## Suberylcarnitine

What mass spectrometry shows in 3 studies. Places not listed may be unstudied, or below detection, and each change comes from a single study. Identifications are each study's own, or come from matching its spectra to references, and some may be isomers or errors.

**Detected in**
- blood plasma (Homo sapiens) | 1 study
- blood plasma (Rattus norvegicus) | 1 study

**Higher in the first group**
- 60 min after 90-minute run vs before run — plasma of young adult volunteers — 1.5-fold (n=19)